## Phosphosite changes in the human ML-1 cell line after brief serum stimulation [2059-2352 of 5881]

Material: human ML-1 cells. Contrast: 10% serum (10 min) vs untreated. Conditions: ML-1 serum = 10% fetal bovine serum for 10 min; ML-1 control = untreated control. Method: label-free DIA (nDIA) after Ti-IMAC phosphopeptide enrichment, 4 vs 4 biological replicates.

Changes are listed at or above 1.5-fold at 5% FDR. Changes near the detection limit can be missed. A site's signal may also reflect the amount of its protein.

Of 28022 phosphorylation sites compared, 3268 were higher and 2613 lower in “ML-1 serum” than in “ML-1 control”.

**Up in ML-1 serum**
gene	residue	protein id	description	fold	replicates agreeing	q
KIAA0753	S700	Q2KHM9	Protein moonraker	5.3×	4/4	0.01
DMWD	T115	Q09019	Dystrophia myotonica WD repeat-containing protein	5.3×	4/4	0.04
PARP2	S226	Q9UGN5	Poly [ADP-ribose] polymerase 2	5.3×	4/4	0.02
DENND2C	S271	Q68D51	DENN domain-containing protein 2C	5.3×	4/4	0.006
GAB2	Y491	Q9UQC2	GRB2-associated-binding protein 2	5.3×	4/4	0.003
RIC1	S1037	Q4ADV7	Guanine nucleotide exchange factor subunit RIC1	5.3×	4/4	8e-05
PPRC1	S301	Q5VV67	Peroxisome proliferator-activated receptor gamma coactivator-related protein 1	5.3×	4/4	0.01
PPP1R13L	S120	Q8WUF5	RelA-associated inhibitor	5.3×	4/4	2e-05
POM121C	S935	A8CG34	Nuclear envelope pore membrane protein POM 121C	5.3×	4/4	0.0002
TJP1	S995	Q07157	Tight junction protein 1	5.3×	4/4	0.02
NRK	S424	Q7Z2Y5	Nik-related protein kinase	5.3×	4/4	9e-05
POU2F1	S370	P14859	POU domain, class 2, transcription factor 1	5.3×	4/4	0.03
CSE1L	S834	P55060	Exportin-2	5.3×	4/4	0.04
TP53BP1	T593	Q12888	TP53-binding protein 1	5.3×	4/4	0.002
SRRM2	S2388	Q9UQ35	Serine/arginine repetitive matrix protein 2	5.3×	4/4	0.02
SHOC2	S58	Q9UQ13	Leucine-rich repeat protein SHOC-2	5.3×	4/4	0.05
NHSL2	Y895	Q5HYW2	NHS-like protein 2	5.3×	4/4	0.005
DENND4A	S1281	Q7Z401	C-myc promoter-binding protein	5.3×	4/4	0.003
STAU2	S440	Q9NUL3	Double-stranded RNA-binding protein Staufen homolog 2	5.3×	4/4	0.0004
ZNF267	S105	Q14586	Zinc finger protein 267	5.3×	4/4	0.004
SCML2	S570	Q9UQR0	Sex comb on midleg-like protein 2	5.3×	4/4	0.003
SHROOM3	S1118	Q8TF72	Protein Shroom3	5.2×	4/4	3e-05
PCBP1	S246	Q15365	Poly(rC)-binding protein 1	5.2×	4/4	5e-05
ZSWIM8	S1172	A7E2V4	Zinc finger SWIM domain-containing protein 8	5.2×	4/4	0.008
NHSL3	S832	Q9P206	NHS-like protein 3	5.2×	4/4	6e-05
JPT2	S132	Q9H910	Jupiter microtubule associated homolog 2	5.2×	4/4	0.01
ATXN1L	S55	P0C7T5	Ataxin-1-like	5.2×	4/4	0.04
MIDEAS	S148	Q6PJG2	Mitotic deacetylase-associated SANT domain protein	5.2×	4/4	1e-05
ATP2B4	T315	P23634	Plasma membrane calcium-transporting ATPase 4	5.2×	4/4	0.05
SNIP1	S229	Q8TAD8	Smad nuclear-interacting protein 1	5.2×	4/4	0.007
UBN2	T243	Q6ZU65	Ubinuclein-2	5.2×	4/4	0.002
PPP1R9B	S94	Q96SB3	Neurabin-2	5.2×	4/4	0.002
PUM1	S17	Q14671	Pumilio homolog 1	5.2×	4/4	0.04
SRCIN1	Y332	Q9C0H9	SRC kinase signaling inhibitor 1	5.2×	4/4	0.05
DOCK4	S1614	Q8N1I0	Dedicator of cytokinesis protein 4	5.2×	4/4	1e-05
AHNAK2	S4897	Q8IVF2	Protein AHNAK2	5.2×	4/4	0.0006
RBM26	S92	Q5T8P6	RNA-binding protein 26	5.2×	4/4	0.005
ARHGAP42	S587	A6NI28	Rho GTPase-activating protein 42	5.2×	4/4	0.0008
TPX2	S257	Q9ULW0	Targeting protein for Xklp2	5.1×	4/4	0.003
RHBDF1	S346	Q96CC6	Inactive rhomboid protein 1	5.1×	4/4	0.0001
RAB3GAP1	S537	Q15042	Rab3 GTPase-activating protein catalytic subunit	5.1×	4/4	0.001
MYO9B	T1183	Q13459	Unconventional myosin-IXb	5.1×	4/4	0.0005
LMCD1	S22	Q9NZU5	LIM and cysteine-rich domains protein 1	5.1×	4/4	0.004
PKP4	S395	Q99569	Plakophilin-4	5.1×	4/4	0.0006
SPATA2L	S317	Q8IUW3	Spermatogenesis-associated protein 2-like protein	5.1×	4/4	3e-05
SENP2	S333	Q9HC62	Sentrin-specific protease 2	5.1×	4/4	0.001
PAX8	S290	Q06710	Paired box protein Pax-8	5.1×	4/4	0.0007
DCUN1D5	S41	Q9BTE7	DCN1-like protein 5	5.1×	4/4	0.01
MPG	T67	P29372	DNA-3-methyladenine glycosylase	5.1×	4/4	0.001
DCAF1	S979	Q9Y4B6	DDB1- and CUL4-associated factor 1	5.1×	4/4	0.0007
ZDHHC8	S286	Q9ULC8	Palmitoyltransferase ZDHHC8	5.1×	4/4	0.001
VWA5B1	S659	Q5TIE3	von Willebrand factor A domain-containing protein 5B1	5.1×	4/4	0.04
DOCK5	S1756	Q9H7D0	Dedicator of cytokinesis protein 5	5×	4/4	5e-05
CDC42EP4	S174	Q9H3Q1	Cdc42 effector protein 4	5×	4/4	0.0008
MYO9B	S1972	Q13459	Unconventional myosin-IXb	5×	4/4	0.009
SYNE1	S8704	Q8NF91	Nesprin-1	5×	4/4	0.0007
SRCAP	T572	Q6ZRS2	Helicase SRCAP	5×	4/4	0.04
IRS1	S616	P35568	Insulin receptor substrate 1	5×	4/4	2e-05
RPS6KC1	S560	Q96S38	Ribosomal protein S6 kinase delta-1	5×	4/4	0.02
PPP1R13L	T123	Q8WUF5	RelA-associated inhibitor	5×	4/4	1e-05
GLI3	S295	P10071	Transcriptional activator GLI3	5×	4/4	0.001
CSNK1D	T349	P48730	Casein kinase I isoform delta	5×	4/4	0.001
FAM13A	S617	O94988	Protein FAM13A	4.9×	4/4	0.01
MRTFB	S66	Q9ULH7	Myocardin-related transcription factor B	4.9×	4/4	1e-05
PPFIA1	S520	Q13136	Liprin-alpha-1	4.9×	4/4	0.0002
GGA2	S327	Q9UJY4	ADP-ribosylation factor-binding protein GGA2	4.9×	4/4	0.0002
SHROOM3	S963	Q8TF72	Protein Shroom3	4.9×	4/4	5e-05
PPP1R13L	S71	Q8WUF5	RelA-associated inhibitor	4.9×	4/4	2e-05
AFDN	S557	P55196	Afadin	4.9×	4/4	7e-05
CASKIN2	S358	Q8WXE0	Caskin-2	4.9×	4/4	0.0002
AP3D1	S710	O14617	AP-3 complex subunit delta-1	4.9×	4/4	0.002
GTSE1	S496	Q9NYZ3	G2 and S phase-expressed protein 1	4.9×	4/4	0.001
TNRC6B	S421	Q9UPQ9	Trinucleotide repeat-containing gene 6B protein	4.9×	4/4	0.03
PHLDB2	S175	Q86SQ0	Pleckstrin homology-like domain family B member 2	4.9×	4/4	0.05
KAT6B	S355	Q8WYB5	Histone acetyltransferase KAT6B	4.9×	4/4	0.01
WNK3	S682	Q9BYP7	Serine/threonine-protein kinase WNK3	4.9×	4/4	0.02
TLN1	S467	Q9Y490	Talin-1	4.9×	4/4	0.02
CEP131	S114	Q9UPN4	Centrosomal protein of 131 kDa	4.9×	4/4	2e-05
FIP1L1	Y113	Q6UN15	Pre-mRNA 3'-end-processing factor FIP1	4.9×	4/4	0.01
PCM1	S1229	Q15154	Pericentriolar material 1 protein	4.9×	4/4	0.002
STXBP3	S323	O00186	Syntaxin-binding protein 3	4.8×	4/4	0.04
PLCE1	S1191	Q9P212	1-phosphatidylinositol 4,5-bisphosphate phosphodiesterase epsilon-1	4.8×	4/4	0.003
RPS6KB1	S447	P23443	Ribosomal protein S6 kinase beta-1	4.8×	4/4	0.0003
MORC3	S514	Q14149	MORC family CW-type zinc finger protein 3	4.8×	4/4	0.03
STK39	S370 and/or S371	Q9UEW8	STE20/SPS1-related proline-alanine-rich protein kinase	4.8×	4/4	0.03
EGFR	Y1110	P00533	Epidermal growth factor receptor	4.8×	4/4	0.0005
RIF1	S2205	Q5UIP0	Telomere-associated protein RIF1	4.8×	4/4	0.002
NUBP1	T38	P53384	Cytosolic Fe-S cluster assembly factor NUBP1	4.8×	4/4	0.02
STMN3	S60	Q9NZ72	Stathmin-3	4.8×	4/4	0.03
SSH2	S1283	Q76I76	Protein phosphatase Slingshot homolog 2	4.8×	4/4	0.002
TPR	T2116	P12270	Nucleoprotein TPR	4.8×	4/4	0.002
CEP170	S1270	Q5SW79	Centrosomal protein of 170 kDa	4.8×	4/4	0.0002
SOS1	S1229	Q07889	Son of sevenless homolog 1	4.8×	4/4	5e-05
SPAG9	T348	O60271	C-Jun-amino-terminal kinase-interacting protein 4	4.8×	4/4	0.006
AKAP17A	S440	Q02040	A-kinase anchor protein 17A	4.8×	4/4	0.006
SRRM2	T2289	Q9UQ35	Serine/arginine repetitive matrix protein 2	4.8×	4/4	0.0001
CBX6	S143	O95503	Chromobox protein homolog 6	4.8×	4/4	0.0006
KIF1B	S1641	O60333	Kinesin-like protein KIF1B	4.8×	4/4	0.02
RC3H2	S716	Q9HBD1	Roquin-2	4.8×	4/4	0.03
ESYT1	S12	Q9BSJ8	Extended synaptotagmin-1	4.8×	4/4	0.02
RETREG3	T10	Q86VR2	Reticulophagy regulator 3	4.7×	4/4	0.001
RIPOR2	S573	Q9Y4F9	Rho family-interacting cell polarization regulator 2	4.7×	4/4	0.0005
AMER1	S246	Q5JTC6	APC membrane recruitment protein 1	4.7×	4/4	0.001
NES	S1442	P48681	Nestin	4.7×	4/4	0.006
MAGI2	T1089	Q86UL8	Membrane-associated guanylate kinase, WW and PDZ domain-containing protein 2	4.7×	4/4	0.0003
TDRD7	S319	Q8NHU6	Tudor domain-containing protein 7	4.7×	4/4	0.0002
POLR3D	T12	P05423	DNA-directed RNA polymerase III subunit RPC4	4.7×	4/4	0.001
PHLDB1	S430	Q86UU1	Pleckstrin homology-like domain family B member 1	4.7×	4/4	6e-05
TRIM56	S469	Q9BRZ2	E3 ubiquitin-protein ligase TRIM56	4.7×	4/4	0.02
TAB2	S450	Q9NYJ8	TGF-beta-activated kinase 1 and MAP3K7-binding protein 2	4.7×	4/4	0.01
NCBP3	S73	Q53F19	Nuclear cap-binding protein subunit 3	4.7×	4/4	0.03
PBK	S19	Q96KB5	Lymphokine-activated killer T-cell-originated protein kinase	4.7×	4/4	0.03
SOS2	S1202	Q07890	Son of sevenless homolog 2	4.7×	4/4	0.002
AMIGO2	S488	Q86SJ2	Amphoterin-induced protein 2	4.7×	4/4	0.01
SNTB1	S225	Q13884	Beta-1-syntrophin	4.7×	4/4	0.01
CSNK1G2	S32	P78368	Casein kinase I isoform gamma-2	4.7×	4/4	0.04
LIMA1	T57	Q9UHB6	LIM domain and actin-binding protein 1	4.7×	4/4	0.003
KLHL17	S19	Q6TDP4	Kelch-like protein 17	4.6×	4/4	0.04
FLNC	S2624	Q14315	Filamin-C	4.6×	4/4	6e-05
TRIOBP	S2091	Q9H2D6	TRIO and F-actin-binding protein	4.6×	4/4	0.04
THOC5	T328	Q13769	THO complex subunit 5	4.6×	4/4	0.0002
RTN4	S806	Q9NQC3	Reticulon-4	4.6×	4/4	0.02
RGS14	S218	O43566	Regulator of G-protein signaling 14	4.6×	4/4	0.0006
BLTP1	T3701	Q2LD37	Bridge-like lipid transfer protein family member 1	4.6×	4/4	0.001
TRIOBP	S44	Q9H2D6	TRIO and F-actin-binding protein	4.6×	4/4	0.02
CIC	T1492	Q96RK0	Protein capicua homolog	4.6×	4/4	0.0002
TDRD3	S445	Q9H7E2	Tudor domain-containing protein 3	4.6×	4/4	0.03
PLCE1	S1688	Q9P212	1-phosphatidylinositol 4,5-bisphosphate phosphodiesterase epsilon-1	4.6×	4/4	0.01
SRRM2	S2343	Q9UQ35	Serine/arginine repetitive matrix protein 2	4.6×	4/4	0.0003
BRD2	Y40	P25440	Bromodomain-containing protein 2	4.6×	4/4	5e-05
PKN2	S615	Q16513	Serine/threonine-protein kinase N2	4.6×	4/4	0.0003
ARAP3	S117	Q8WWN8	Arf-GAP with Rho-GAP domain, ANK repeat and PH domain-containing protein 3	4.6×	4/4	0.01
KMT2D	T2233	O14686	Histone-lysine N-methyltransferase 2D	4.6×	4/4	3e-05
USP42	S1219	Q9H9J4	Ubiquitin carboxyl-terminal hydrolase 42	4.6×	4/4	0.04
RB1	S360	P06400	Retinoblastoma-associated protein	4.6×	4/4	0.02
MAPRE1	S155	Q15691	Microtubule-associated protein RP/EB family member 1	4.5×	4/4	3e-05
SLC12A5	T6	Q9H2X9	Solute carrier family 12 member 5	4.5×	4/4	0.0005
RPS6KA1	S380	Q15418	Ribosomal protein S6 kinase alpha-1	4.5×	4/4	1e-05
AXL	T509	P30530	Tyrosine-protein kinase receptor UFO	4.5×	4/4	0.04
PRKD3	T535	O94806	Serine/threonine-protein kinase D3	4.5×	4/4	0.0002
PLEKHA5	S937	Q9HAU0	Pleckstrin homology domain-containing family A member 5	4.5×	4/4	0.0002
MTF1	S305	Q14872	Metal regulatory transcription factor 1	4.5×	4/4	0.006
PPP6R2	S662	O75170	Serine/threonine-protein phosphatase 6 regulatory subunit 2	4.5×	4/4	0.01
SOS2	S1315	Q07890	Son of sevenless homolog 2	4.5×	4/4	0.0006
CHMP7	S410	Q8WUX9	Charged multivesicular body protein 7	4.5×	4/4	4e-05
RBM14	S256	Q96PK6	RNA-binding protein 14	4.5×	4/4	6e-05
PCM1	S1335	Q15154	Pericentriolar material 1 protein	4.5×	4/4	0.002

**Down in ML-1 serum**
gene	residue	protein id	protein	fold	replicates agreeing	q
PHLDB1	S1017	Q86UU1	Pleckstrin homology-like domain family B member 1	4×	4/4	0.0006
BAZ2A	S1747	Q9UIF9	Bromodomain adjacent to zinc finger domain protein 2A	4×	4/4	0.02
MEAK7	S440	Q6P9B6	MTOR-associated protein MEAK7	3.9×	4/4	0.01
DOCK7	S946	Q96N67	Dedicator of cytokinesis protein 7	3.9×	4/4	0.006
SYNPO2	Y622	Q9UMS6	Synaptopodin-2	3.9×	4/4	0.04
NHSL1	S1167	Q5SYE7	NHS-like protein 1	3.9×	4/4	0.02
ASH1L	S22	Q9NR48	Histone-lysine N-methyltransferase ASH1L	3.9×	4/4	0.02
PEAK1	Y598	Q9H792	Inactive tyrosine-protein kinase PEAK1	3.9×	4/4	0.006
ARHGEF2	S109	Q92974	Rho guanine nucleotide exchange factor 2	3.9×	4/4	0.006
NKX2-4	S271	Q9H2Z4	Homeobox protein Nkx-2.4	3.9×	4/4	0.02
NCKAP5L	S477	Q9HCH0	Nck-associated protein 5-like	3.9×	4/4	0.0001
SPECC1	S826	Q5M775	Cytospin-B	3.9×	4/4	0.002
RASAL2	S736	Q9UJF2	Ras GTPase-activating protein nGAP	3.9×	4/4	0.04
NR4A2	S351	P43354	Nuclear receptor subfamily 4 group A member 2	3.9×	4/4	0.009
TUBB	T285	P07437	Tubulin beta chain	3.9×	4/4	0.004
MEF2D	S231	Q14814	Myocyte-specific enhancer factor 2D	3.9×	4/4	0.01
DNAJC14	S28	Q6Y2X3	DnaJ homolog subfamily C member 14	3.9×	4/4	0.004
PALM3	S155	A6NDB9	Paralemmin-3	3.9×	4/4	0.05
EPS15	S140	P42566	Epidermal growth factor receptor substrate 15	3.9×	4/4	0.04
CDC42BPB	S1530	Q9Y5S2	Serine/threonine-protein kinase MRCK beta	3.9×	4/4	0.04
MINK1	S733	Q8N4C8	Misshapen-like kinase 1	3.9×	4/4	0.04
PLEKHA5	T460	Q9HAU0	Pleckstrin homology domain-containing family A member 5	3.8×	4/4	0.02
CUX1	S1237	P39880	Homeobox protein cut-like 1	3.8×	4/4	0.01
PCBP2	S111	Q15366	Poly(rC)-binding protein 2	3.8×	4/4	0.0001
GJA1	S369	P17302	Gap junction alpha-1 protein	3.8×	4/4	0.002
MAST3	S782	O60307	Microtubule-associated serine/threonine-protein kinase 3	3.8×	4/4	0.0002
KALRN	S2262	O60229	Kalirin	3.8×	4/4	0.003
BLTP1	S1287	Q2LD37	Bridge-like lipid transfer protein family member 1	3.8×	4/4	0.005
NUAK2	S523	Q9H093	NUAK family SNF1-like kinase 2	3.8×	4/4	0.0002
STARD13	S314	Q9Y3M8	StAR-related lipid transfer protein 13	3.8×	4/4	0.002
IBTK	S1004	Q9P2D0	Inhibitor of Bruton tyrosine kinase	3.8×	4/4	0.009
FRMD4B	S778	Q9Y2L6	FERM domain-containing protein 4B	3.8×	4/4	0.002
MIA2	S1156	Q96PC5	Melanoma inhibitory activity protein 2	3.8×	4/4	0.001
CBARP	S507	Q8N350	Voltage-dependent calcium channel beta subunit-associated regulatory protein	3.8×	4/4	0.04
ITSN2	S210	Q9NZM3	Intersectin-2	3.8×	4/4	0.003
CTTN	S282	Q14247	Src substrate cortactin	3.8×	4/4	0.002
GJA1	S368	P17302	Gap junction alpha-1 protein	3.8×	4/4	0.002
FAM171A2	S446	A8MVW0	Protein FAM171A2	3.8×	4/4	0.0005
MAP1B	S1076	P46821	Microtubule-associated protein 1B	3.8×	4/4	0.05
FAM120A	S847	Q9NZB2	Constitutive coactivator of PPAR-gamma-like protein 1	3.8×	4/4	0.04
PPP1R9A	S284	Q9ULJ8	Neurabin-1	3.8×	4/4	0.004
PPP1R9B	S192	Q96SB3	Neurabin-2	3.8×	4/4	0.0004
FOXN3	S349	O00409	Forkhead box protein N3	3.8×	4/4	0.02
SLC25A6	S22	P12236	ADP/ATP translocase 3	3.8×	4/4	0.006
DGKQ	S17	P52824	Diacylglycerol kinase theta	3.8×	4/4	0.005
E2F1	S375	Q01094	Transcription factor E2F1	3.8×	4/4	0.01
DEPDC1B	S427	Q8WUY9	DEP domain-containing protein 1B	3.8×	4/4	0.003
RAPGEF2	S1116	Q9Y4G8	Rap guanine nucleotide exchange factor 2	3.8×	4/4	0.007
YTHDC2	Y1261	Q9H6S0	3'-5' RNA helicase YTHDC2	3.8×	4/4	0.004
MYRF	T162	Q9Y2G1	Myelin regulatory factor	3.7×	4/4	0.003
SPICE1	S760	Q8N0Z3	Spindle and centriole-associated protein 1	3.7×	4/4	0.0009
NFATC4	S382	Q14934	Nuclear factor of activated T-cells, cytoplasmic 4	3.7×	4/4	0.004
CMTM8	S18	Q8IZV2	CKLF-like MARVEL transmembrane domain-containing protein 8	3.7×	4/4	0.03
PUM2	S102	Q8TB72	Pumilio homolog 2	3.7×	4/4	0.0002
TRPM7	S1463	Q96QT4	Transient receptor potential cation channel subfamily M member 7	3.7×	4/4	0.04
GAREM1	S546	Q9H706	GRB2-associated and regulator of MAPK protein 1	3.7×	4/4	0.02
KCTD2	S33	Q14681	BTB/POZ domain-containing protein KCTD2	3.7×	4/4	0.04
PTPN1	S205	P18031	Tyrosine-protein phosphatase non-receptor type 1	3.7×	4/4	0.04
ZFP36L2	S131	P47974	mRNA decay activator protein ZFP36L2	3.7×	4/4	0.02
ERBIN	S1165	Q96RT1	Erbin	3.7×	4/4	0.003
SORBS1	S481	Q9BX66	Sorbin and SH3 domain-containing protein 1	3.7×	4/4	0.03
ACTR1A	S3	P61163	Alpha-centractin	3.7×	4/4	0.02
NR4A2	S181	P43354	Nuclear receptor subfamily 4 group A member 2	3.7×	4/4	0.005
HIVEP2	S769	P31629	Transcription factor HIVEP2	3.7×	4/4	0.004
SASH1	S821	O94885	SAM and SH3 domain-containing protein 1	3.7×	4/4	0.001
CEP152	S1507	O94986	Centrosomal protein of 152 kDa	3.7×	4/4	0.05
TDRP	S41	Q86YL5	Testis development-related protein	3.7×	4/4	0.0004
ZNF592	T1024	Q92610	Zinc finger protein 592	3.7×	4/4	0.007
PDE3B	S295	Q13370	cGMP-inhibited 3',5'-cyclic phosphodiesterase 3B	3.7×	4/4	0.008
NFIB	S333	O00712	Nuclear factor 1 B-type	3.7×	4/4	0.04
TRIM56	S471	Q9BRZ2	E3 ubiquitin-protein ligase TRIM56	3.7×	4/4	0.02
RBMX	S124	P38159	RNA-binding motif protein, X chromosome	3.7×	4/4	0.0001
SBF1	T1034	O95248	Myotubularin-related protein 5	3.7×	4/4	0.001
MICAL3	S2002	Q7RTP6	[F-actin]-monooxygenase MICAL3	3.7×	4/4	0.04
BCAR3	S375	O75815	Breast cancer anti-estrogen resistance protein 3	3.7×	4/4	0.0003
TNRC18	S611	O15417	Trinucleotide repeat-containing gene 18 protein	3.6×	4/4	0.01
SLC12A5	S963	Q9H2X9	Solute carrier family 12 member 5	3.6×	4/4	0.02
GAPVD1	S947	Q14C86	GTPase-activating protein and VPS9 domain-containing protein 1	3.6×	4/4	0.02
RBM12	S424	Q9NTZ6	RNA-binding protein 12	3.6×	4/4	0.05
TRERF1	S758	Q96PN7	Transcriptional-regulating factor 1	3.6×	4/4	0.0002
CCDC88A	S1702	Q3V6T2	Girdin	3.6×	4/4	1e-05
ZDHHC14	S455	Q8IZN3	Palmitoyltransferase ZDHHC14	3.6×	4/4	0.004
HELZ	S1247	P42694	Probable helicase with zinc finger domain	3.6×	4/4	0.003
MATR3	S118	P43243	Matrin-3	3.6×	4/4	0.007
EIF4ENIF1	T455	Q9NRA8	Eukaryotic translation initiation factor 4E transporter	3.6×	4/4	0.03
RANBP3	S333	Q9H6Z4	Ran-binding protein 3	3.6×	4/4	0.005
HDLBP	S363	Q00341	Vigilin	3.6×	4/4	0.02
PRR5L	S29	Q6MZQ0	Proline-rich protein 5-like	3.6×	4/4	0.03
LSM14B	S154	Q9BX40	Protein LSM14 homolog B	3.6×	4/4	0.008
SIPA1L1	S1087	O43166	Signal-induced proliferation-associated 1-like protein 1	3.6×	4/4	0.0007
EPB41L3	T56	Q9Y2J2	Band 4.1-like protein 3	3.6×	4/4	0.04
MYH14	S45	Q7Z406	Myosin-14	3.6×	4/4	0.04
CHEK2	Y390	O96017	Serine/threonine-protein kinase Chk2	3.6×	4/4	0.007
FGD6	S721	Q6ZV73	FYVE, RhoGEF and PH domain-containing protein 6	3.6×	4/4	0.0003
C1orf226	S18	A1L170	Uncharacterized protein C1orf226	3.6×	4/4	0.02
FAM234A	S21	Q9H0X4	Protein FAM234A	3.6×	4/4	0.01
PSD3	S23	Q9NYI0	PH and SEC7 domain-containing protein 3	3.6×	4/4	0.04
CCDC85C	S258	A6NKD9	Coiled-coil domain-containing protein 85C	3.6×	4/4	0.02
ABCG2	S4	Q9UNQ0	Broad substrate specificity ATP-binding cassette transporter ABCG2	3.6×	4/4	0.02
CAMK2A	T286	Q9UQM7	Calcium/calmodulin-dependent protein kinase type II subunit alpha	3.6×	4/4	0.007
TNKS1BP1	S437	Q9C0C2	182 kDa tankyrase-1-binding protein	3.6×	4/4	0.002
DISP2	S131	A7MBM2	Protein dispatched homolog 2	3.5×	4/4	0.02
KIF13B	S1391	Q9NQT8	Kinesin-like protein KIF13B	3.5×	4/4	0.0006
SIK3	S34	Q9Y2K2	Serine/threonine-protein kinase SIK3	3.5×	4/4	0.04
RHBDF1	S92	Q96CC6	Inactive rhomboid protein 1	3.5×	4/4	0.0002
THBD	T568	P07204	Thrombomodulin	3.5×	4/4	0.02
ERCC5	S318	P28715	DNA excision repair protein ERCC-5	3.5×	4/4	0.009
MEF2D	S192	Q14814	Myocyte-specific enhancer factor 2D	3.5×	4/4	0.0002
RAI1	S1616	Q7Z5J4	Retinoic acid-induced protein 1	3.5×	4/4	0.005
TP53BP1	S1104	Q12888	TP53-binding protein 1	3.5×	4/4	0.0001
RPRD2	S1185	Q5VT52	Regulation of nuclear pre-mRNA domain-containing protein 2	3.5×	4/4	0.004
ELF4	S641	Q99607	ETS-related transcription factor Elf-4	3.5×	4/4	0.0007
AJM1	S448	C9J069	Apical junction component 1 homolog	3.5×	4/4	0.0007
ATP10D	S613	Q9P241	Phospholipid-transporting ATPase VD	3.5×	4/4	0.006
RNF213	S3453	Q63HN8	E3 ubiquitin-protein ligase RNF213	3.5×	4/4	0.009
ABL2	S997	P42684	Tyrosine-protein kinase ABL2	3.5×	4/4	0.006
DNAJA1	S188	P31689	DnaJ homolog subfamily A member 1	3.5×	4/4	0.04
HNRNPL	S589	P14866	Heterogeneous nuclear ribonucleoprotein L	3.5×	4/4	0.0003
AMOT	S787	Q4VCS5	Angiomotin	3.5×	4/4	0.0005
MAP1A	S2019	P78559	Microtubule-associated protein 1A	3.5×	4/4	0.004
DCBLD2	Y621	Q96PD2	Discoidin, CUB and LCCL domain-containing protein 2	3.5×	4/4	0.04
CLDN12	S228	P56749	Claudin-12	3.5×	4/4	0.006
PLEKHG3	S643	A1L390	Pleckstrin homology domain-containing family G member 3	3.5×	4/4	0.003
KCNK3	S369	O14649	Potassium channel subfamily K member 3	3.5×	4/4	0.01
ERBIN	S1144	Q96RT1	Erbin	3.5×	4/4	0.05
AHNAK2	S1346	Q8IVF2	Protein AHNAK2	3.5×	4/4	0.002
TCF20	Y548	Q9UGU0	Transcription factor 20	3.5×	4/4	0.02
MACROH2A2	S129	Q9P0M6	Core histone macro-H2A.2	3.4×	4/4	0.01
CHORDC1	S110	Q9UHD1	Cysteine and histidine-rich domain-containing protein 1	3.4×	4/4	0.04
MMACHC	S275	Q9Y4U1	Cyanocobalamin reductase / alkylcobalamin dealkylase	3.4×	4/4	0.002
ILDR2	S426	Q71H61	Immunoglobulin-like domain-containing receptor 2	3.4×	4/4	0.0003
HIPK1	S872	Q86Z02	Homeodomain-interacting protein kinase 1	3.4×	4/4	0.0009
LARP6	S409	Q9BRS8	La-related protein 6	3.4×	4/4	4e-05
CAMKK2	S114	Q96RR4	Calcium/calmodulin-dependent protein kinase kinase 2	3.4×	4/4	0.02
PTPN13	S914	Q12923	Tyrosine-protein phosphatase non-receptor type 13	3.4×	4/4	0.02
ADAR	S825	P55265	Double-stranded RNA-specific adenosine deaminase	3.4×	4/4	0.006
FOXO3B	S128	A0A2Z4LIS9	Forkhead box protein O3B	3.4×	4/4	0.003
GORASP2	S99	Q9H8Y8	Golgi reassembly-stacking protein 2	3.4×	4/4	0.05
CEP350	S2206	Q5VT06	Centrosome-associated protein 350	3.4×	4/4	0.02
WDFY3	S799	Q8IZQ1	WD repeat and FYVE domain-containing protein 3	3.4×	4/4	0.02
DBNL	S160	Q9UJU6	Drebrin-like protein	3.4×	4/4	0.006
ARHGAP17	S88	Q68EM7	Rho GTPase-activating protein 17	3.4×	4/4	0.03
AFDN	S1265	P55196	Afadin	3.4×	4/4	0.03
STX17	S289	P56962	Syntaxin-17	3.4×	4/4	0.02
DACT3	S520	Q96B18	Dapper homolog 3	3.4×	4/4	0.006
NCOR1	T2396	O75376	Nuclear receptor corepressor 1	3.4×	4/4	0.001
IL7R	S366	P16871	Interleukin-7 receptor subunit alpha	3.4×	4/4	0.03